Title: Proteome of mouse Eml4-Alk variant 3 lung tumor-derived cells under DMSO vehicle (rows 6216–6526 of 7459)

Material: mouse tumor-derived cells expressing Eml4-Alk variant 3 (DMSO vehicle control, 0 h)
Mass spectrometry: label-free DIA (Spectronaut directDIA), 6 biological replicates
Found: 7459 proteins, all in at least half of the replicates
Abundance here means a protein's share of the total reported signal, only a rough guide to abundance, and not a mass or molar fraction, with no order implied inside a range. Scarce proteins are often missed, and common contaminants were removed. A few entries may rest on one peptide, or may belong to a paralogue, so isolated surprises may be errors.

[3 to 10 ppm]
2310022A10Rik (Uncharacterized protein C19orf47 homolog)
5730455P16Rik (Protein Njmu-R1)
8030462N17Rik (RIKEN cDNA 8030462N17 gene)
Abcd2 (ATP-binding cassette sub-family D member 2)
Acot2 (Acyl-coenzyme A thioesterase 2, mitochondrial)
Acp5 (Tartrate-resistant acid phosphatase type 5)
Adamtsl4 (ADAMTS-like protein 4)
Adarb1 (Double-stranded RNA-specific editase 1)
Adck1 (AarF domain-containing protein kinase 1)
Afap1 (Actin filament-associated protein 1)
Afg1l (AFG1-like ATPase)
Agap1 (Arf-GAP with GTPase, ANK repeat and PH domain-containing protein 1)
Aggf1 (Angiogenic factor with G patch and FHA domains 1)
Aktip (AKT-interacting protein)
Alg1 (Chitobiosyldiphosphodolichol beta-mannosyltransferase)
Als2 (Alsin)
Amacr (Alpha-methylacyl-CoA racemase)
Amd2/Amd1 (S-adenosylmethionine decarboxylase proenzyme 2)
Anapc10 (Anaphase-promoting complex subunit 10)
Angpt1 (Angiopoietin-1)
Ap4b1 (AP-4 complex subunit beta-1)
Apobr (Apolipoprotein B receptor)
Arhgap19 (Rho GTPase-activating protein 19)
Arhgap27 (Rho GTPase-activating protein 27)
Arhgef10l (Rho guanine nucleotide exchange factor 10-like protein)
Arl2bp (ADP-ribosylation factor-like protein 2-binding protein)
Armc9 (LisH domain-containing protein ARMC9)
Armh3 (Armadillo-like helical domain-containing protein 3)
Atad2b (ATPase family, AAA domain-containing 2B)
Atf6 (Cyclic AMP-dependent transcription factor ATF-6 alpha)
Atp13a3 (Polyamine-transporting ATPase 13A3)
Atxn1l (Ataxin-1-like)
Avpi1 (Arginine vasopressin-induced protein 1)
Bcap29 (B-cell receptor-associated protein 29)
Bcar3 (Breast cancer anti-estrogen resistance protein 3 homolog)
Bcl9 (B-cell CLL/lymphoma 9 protein)
Bloc1s1 (Biogenesis of lysosome-related organelles complex 1 subunit 1)
Bmal1 (Basic helix-loop-helix ARNT-like protein 1)
Bmpr2 (Bone morphogenetic protein receptor type-2)
Bod1 (Biorientation of chromosomes in cell division protein 1)
Btbd1 (BTB/POZ domain-containing protein 1)
Casp2 (Caspase-2)
Cbx6 (Chromobox protein homolog 6)
Ccdc32 (Coiled-coil domain-containing protein 32)
Ccn1 (CCN family member 1)
Ccn2 (CCN family member 2)
Cdc26 (Anaphase-promoting complex subunit CDC26)
Cdc42ep5 (Cdc42 effector protein 5)
Cdh6 (Cadherin-6)
Cdk8 (Cyclin-dependent kinase 8)
Cdt1 (DNA replication factor Cdt1)
Cdx2 (Homeobox protein CDX-2)
Cep192 (Centrosomal protein 192)
Cep97 (Centrosomal protein of 97 kDa)
Chid1 (Chitinase domain-containing protein 1)
Chst1 (Carbohydrate sulfotransferase 1)
Ciz1 (CDKN1A-interacting zinc finger protein 1)
Cluap1 (Clusterin-associated protein 1)
Coa6 (Cytochrome c oxidase assembly factor 6 homolog)
Cop1 (E3 ubiquitin-protein ligase COP1)
Cops9 (COP9 signalosome complex subunit 9)
Csgalnact1 (Chondroitin sulfate N-acetylgalactosaminyltransferase 1)
Cwf19l2 (CWF19-like protein 2)
Cx3cl1 (Fractalkine)
Cyth3 (Cytohesin-3)
Daglb (Diacylglycerol lipase-beta)
Dalrd3 (DALR anticodon-binding domain-containing protein 3)
Dcaf6 (DDB1- and CUL4-associated factor 6)
Dennd6a (Protein DENND6A)
Dgke (Diacylglycerol kinase epsilon)
Dipk2a (Divergent protein kinase domain 2A)
Diras2 (GTP-binding protein Di-Ras2)
Dmac2l (ATP synthase subunit s, mitochondrial)
Dnajb14 (DnaJ homolog subfamily B member 14)
Dnmt3a (DNA (cytosine-5)-methyltransferase 3A)
Drosha (Ribonuclease 3)
Dus1l (tRNA-dihydrouridine(16/17) synthase [NAD(P)(+)]-like)
Efna1 (Ephrin-A1)
Elf2 (ETS-related transcription factor Elf-2)
Enpp5 (Ectonucleotide pyrophosphatase/phosphodiesterase family member 5)
Epg5 (Ectopic P granules protein 5 homolog)
Erbb2 (Receptor tyrosine-protein kinase erbB-2)
Eurl (Protein EURL homolog)
Fam241a (Uncharacterized protein FAM241A)
Fam76a (Protein FAM76A)
Fam98c (Family with sequence similarity 98, member C)
Fars2 (Phenylalanine--tRNA ligase, mitochondrial)
Fbxo11 (F-box only protein 11)
Fibp (Acidic fibroblast growth factor intracellular-binding protein)
Fkrp (Ribitol 5-phosphate transferase FKRP)
Flad1 (FAD synthase)
Fyco1 (FYVE and coiled-coil domain-containing protein 1)
Galt (Galactose-1-phosphate uridylyltransferase)
Gcnt4 (Beta-1,3-galactosyl-O-glycosyl-glycoprotein beta-1,6-N-acetylglucosaminyltransferase 4)
Ghdc (GH3 domain-containing protein)
Gkap1 (G kinase-anchoring protein 1)
Glb1 (Beta-galactosidase)
Glce (D-glucuronyl C5-epimerase)
Gorasp1 (Golgi reassembly-stacking protein 1)
Gpr107 (Protein GPR107)
Gstcd (Glutathione S-transferase C-terminal domain-containing protein)
Gstm2 (Glutathione S-transferase Mu 2)
Guf1 (Translation factor Guf1, mitochondrial)
Hes1 (Transcription factor HES-1)
Hltf (Helicase-like transcription factor)
Hps3 (BLOC-2 complex member HPS3)
Hps6 (BLOC-2 complex member HPS6)
Hpse (Heparanase)
Hscb (Iron-sulfur cluster co-chaperone protein HscB)
Hspb1 (Heat shock protein beta-1)
Ibtk (Inhibitor of Bruton tyrosine kinase)
Ifi205a (Interferon-activable protein 205-A)
Ifitm1 (Interferon-induced transmembrane protein 1)
Ing5 (Inhibitor of growth protein 5)
Inpp5e (Phosphatidylinositol polyphosphate 5-phosphatase type IV)
Inpp5k (Inositol polyphosphate 5-phosphatase K)
Itfg2 (KICSTOR complex protein ITFG2)
Jmjd1c (Probable JmjC domain-containing histone demethylation protein 2C)
Kansl2 (KAT8 regulatory NSL complex subunit 2)
Kat6a (Histone acetyltransferase KAT6A)
Kctd17 (Potassium channel tetramerisation domain-containing 17)
Kdm6a (Lysine-specific demethylase 6A)
Kif13b (Kinesin family member 13B)
Kif21a (Kinesin-like protein KIF21A)
Klc3 (Kinesin light chain 3)
Kptn (KICSTOR complex protein kaptin)
Krit1 (Krev interaction trapped protein 1)
Lin37 (Protein lin-37 homolog)
Lipt1 (Lipoyl amidotransferase LIPT1, mitochondrial)
Lmo4 (LIM domain transcription factor LMO4)
Man2a2 (Alpha-mannosidase 2x)
Manbal (Protein MANBAL)
Map3k6 (Mitogen-activated protein kinase kinase kinase 6)
Mast4 (Microtubule-associated serine/threonine-protein kinase 4)
Mboat1 (Membrane-bound glycerophospholipid O-acyltransferase 1)
Med21 (Mediator of RNA polymerase II transcription subunit 21)
Med26 (Mediator of RNA polymerase II transcription subunit 26)
Med8 (Mediator of RNA polymerase II transcription subunit 8)
Melk (Maternal embryonic leucine zipper kinase)
Mgat5 (Alpha-1,6-mannosylglycoprotein 6-beta-N-acetylglucosaminyltransferase A)
Mid1 (E3 ubiquitin-protein ligase Midline-1)
Mier1 (Mesoderm induction early response protein 1)
Mllt3 (Protein AF-9)
Mms22l (Protein MMS22-like)
Mpp7 (MAGUK p55 subfamily member 7)
Mrm1 (rRNA methyltransferase 1, mitochondrial)
Msh3 (DNA mismatch repair protein)
Msl1 (Male-specific lethal 1 homolog)
mt-Co3 (Cytochrome c oxidase subunit 3)
Mtmr14 (Phosphatidylinositol-3,5-bisphosphate 3-phosphatase MTMR14)
Mtmr6 (Phosphatidylinositol-3,5-bisphosphate 3-phosphatase MTMR6)
Mycbp2 (E3 ubiquitin-protein ligase MYCBP2)
Myl6b (Myosin light chain 6B)
N4bp1 (NEDD4-binding protein 1)
Nbea (Neurobeachin)
Nbr1 (Next to BRCA1 gene 1 protein)
Nckipsd (NCK-interacting protein with SH3 domain)
Ncoa2 (Nuclear receptor coactivator 2)
Ndst1 (Bifunctional heparan sulfate N-deacetylase/N-sulfotransferase 1)
Nectin1 (Nectin-1)
Nemp1 (Nuclear envelope integral membrane protein 1)
Nkapd1 (NKAP domain-containing 1)
Nme6 (Nucleoside diphosphate kinase 6)
Nrbp2 (Nuclear receptor-binding protein 2)
Nudt1 (Oxidized purine nucleoside triphosphate hydrolase)
Nudt17 (m7GpppN-mRNA hydrolase NUDT17)
Nup42 (Nucleoporin NUP42)
P10404 (MLV-related proviral Env polyprotein)
P3h4 (Endoplasmic reticulum protein SC65)
Panx1 (Pannexin-1)
Parp2 (Poly [ADP-ribose] polymerase 2)
Pask (PAS domain-containing serine/threonine-protein kinase)
Pax9 (Paired box protein Pax-9)
Pcbp4 (Poly(rC)-binding protein 4)
Pcmtd1 (Protein-L-isoaspartate O-methyltransferase domain-containing protein 1)
Pcnt (Pericentrin)
Pde4dip (Myomegalin)
Pdp2 ([Pyruvate dehydrogenase [acetyl-transferring]]-phosphatase 2, mitochondrial)
Pdpr (Pyruvate dehydrogenase phosphatase regulatory subunit, mitochondrial)
Phf8 (Histone lysine demethylase PHF8)
Pias1 (E3 SUMO-protein ligase PIAS1)
Pias4 (E3 SUMO-protein ligase PIAS4)
Pikfyve (1-phosphatidylinositol 3-phosphate 5-kinase)
Pinx1 (PIN2/TERF1-interacting telomerase inhibitor 1)
Pkd2 (Polycystin-2)
Pknox1 (Homeobox protein PKNOX1)
Pld1 (Phospholipase D1)
Pld2 (Phospholipase D2)
Plekhf2 (Pleckstrin homology domain-containing family F member 2)
Plekhg3 (Pleckstrin homology domain-containing family G member 3)
Plpp2 (Phospholipid phosphatase 2)
Pms2 (Mismatch repair endonuclease PMS2)
Pop7 (Ribonuclease P protein subunit p20)
Ppp2r5b (Serine/threonine-protein phosphatase 2A 56 kDa regulatory subunit beta isoform)
Prodh (Proline dehydrogenase 1, mitochondrial)
Proser1 (Proline and serine-rich protein 1)
Pstpip1 (Proline-serine-threonine phosphatase-interacting protein 1)
Ptpn6 (Tyrosine-protein phosphatase non-receptor type 6)
Pwwp3a (PWWP domain-containing DNA repair factor 3A)
Q8VE95 (UPF0598 protein C8orf82 homolog)
Q91Z58 (Uncharacterized protein C6orf132 homolog)
Q9CQ90 (Uncharacterized protein C9orf85 homolog)
Qsox2 (Sulfhydryl oxidase 2)
Rbm12b1 (RNA-binding protein 12B-A)
Rbm45 (RNA-binding protein 45)
Rcn1 (Reticulocalbin-1)
Rcn3 (Reticulocalbin-3)
Recql4 (ATP-dependent DNA helicase Q4)
Rell1 (RELT-like protein 1)
Rem2 (GTP-binding protein REM 2)
Retreg1 (Reticulophagy regulator 1)
Rflnb (Refilin-B)
Rin3 (Ras and Rab interactor 3)
Rmdn1 (Regulator of microtubule dynamics protein 1)
Rnf10 (E3 ubiquitin-protein ligase RNF10)
Rnf123 (E3 ubiquitin-protein ligase RNF123)
Rnf5 (E3 ubiquitin-protein ligase RNF5)
Rufy3 (Protein RUFY3)
Rusf1 (RUS family member 1)
Saraf (Store-operated calcium entry-associated regulatory factor)
Sass6 (Spindle assembly abnormal protein 6 homolog)
Selenoo (Protein adenylyltransferase SelO, mitochondrial)
Setx (Probable helicase senataxin)
Sfxn5 (Sideroflexin-5)
Sgms2 (Phosphatidylcholine:ceramide cholinephosphotransferase 2)
Sh3bp2 (SH3 domain-binding protein 2)
Sik2 (Serine/threonine-protein kinase SIK2)
Slc25a40 (Mitochondrial glutathione transporter SLC25A40)
Slc35f6 (Solute carrier family 35 member F6)
Slc37a2 (Glucose-6-phosphate exchanger SLC37A2)
Slc37a4 (Solute carrier family 37 (glucose-6-phosphate transporter), member 4)
Slc39a11 (Zinc transporter ZIP11)
Slc7a2 (Cationic amino acid transporter 2)
Slc9a2 (Sodium/hydrogen exchanger 2)
Smn1 (Survival motor neuron protein)
Smpdl3b (Acid sphingomyelinase-like phosphodiesterase 3b)
Snx30 (Sorting nexin-30)
Sorl1 (Sortilin-related receptor)
Sp2 (Transcription factor Sp2)
Spint2 (Kunitz-type protease inhibitor 2)
Spryd7 (SPRY domain-containing protein 7)
Ssbp2 (Single-stranded DNA-binding protein 2)
Stk11 (Serine/threonine-protein kinase STK11)
Stx11 (Syntaxin-11)
Sun1 (SUN domain-containing protein 1)
Supt3 (SPT3, SAGA and STAGA complex component)
Sytl2 (Synaptotagmin-like protein 2)
Tada2b (Transcriptional adaptor 2B)
Taf2 (Transcription initiation factor TFIID subunit 2)
Tatdn3 (Putative deoxyribonuclease TATDN3)
Tbck (TBC domain-containing protein kinase-like protein)
Tdrd7 (Tudor domain-containing protein 7)
Tep1 (Telomerase protein component 1)
Terf1 (Telomeric repeat-binding factor 1)
Terf2ip (Telomeric repeat-binding factor 2-interacting protein 1)
Tfcp2 (Alpha-globin transcription factor CP2)
Tgfb1 (Transforming growth factor beta-1 proprotein)
Tgfbrap1 (Transforming growth factor-beta receptor-associated protein 1)
Thbd (Thrombomodulin)
Tiam1 (T-lymphoma invasion and metastasis-inducing protein 1)
Tiam2 (Rho guanine nucleotide exchange factor TIAM2)
Tirap (Toll/interleukin-1 receptor domain-containing adapter protein)
Tmbim1 (Protein lifeguard 3)
Tmem131 (Transmembrane protein 131)
Tmem177 (Transmembrane protein 177)
Tmem179b (Transmembrane protein 179B)
Tmem186 (Transmembrane protein 186)
Tmem205 (Transmembrane protein 205)
Tnfaip3 (Tumor necrosis factor alpha-induced protein 3)
Tnfrsf1b (Tumor necrosis factor receptor superfamily member 1B)
Traf3ip2 (E3 ubiquitin ligase TRAF3IP2)
Trit1 (tRNA dimethylallyltransferase)
Tspan14 (Tetraspanin-14)
Tstd3 (Thiosulfate sulfurtransferase/rhodanese-like domain-containing protein 3)
Ttc33 (Tetratricopeptide repeat protein 33)
Tti1 (TELO2-interacting protein 1 homolog)
Tubgcp6 (Gamma-tubulin complex component 6)
Tusc1 (Tumor suppressor candidate gene 1 protein homolog)
Txlng (Gamma-taxilin)
Txnip (Thioredoxin-interacting protein)
Tyw3 (tRNA wybutosine-synthesizing protein 3 homolog)
Ubp1 (Upstream-binding protein 1)
Uhrf1bp1 (UHRF1 (ICBP90)-binding protein 1)
Unk (RING finger protein unkempt homolog)
Uqcc5 (Ubiquinol-cytochrome c reductase complex assembly factor 5)
Usp28 (Ubiquitin carboxyl-terminal hydrolase 28)
Usp38 (Ubiquitin carboxyl-terminal hydrolase 38)
Uvrag (UV radiation resistance-associated protein)
Vav2 (Guanine nucleotide exchange factor VAV2)
Vipas39 (Spermatogenesis-defective protein 39 homolog)
Vps13c (Intermembrane lipid transfer protein VPS13C)
Vps33b (Vacuolar protein sorting-associated protein 33B)
Vps8 (Vacuolar protein sorting-associated protein 8 homolog)
Wdr35 (WD repeat-containing protein 35)
Wdr41 (WD repeat-containing protein 41)
Wdr62 (WD repeat-containing protein 62)
Yeats4 (YEATS domain-containing protein 4)
Zbtb7b (Zinc finger and BTB domain-containing protein 7B)
Zcchc24 (Zinc finger CCHC domain-containing protein 24)
Zfand2b (AN1-type zinc finger protein 2B)
Zfand5 (AN1-type zinc finger protein 5)
Zfp820 (Zinc finger protein 820)
Zfp947 (Predicted gene, EG210853)
Zfyve16 (Zinc finger FYVE domain-containing protein 16)
Zfyve27 (Protrudin)
Zmym3 (Zinc finger MYM-type protein 3)
Znf22 (Zinc finger protein 22)
Znf24 (Zinc finger protein 24)
Znf280c (Zinc finger protein 280C)
Znf48 (Zinc finger protein 48)
Znf512 (Zinc finger protein 512)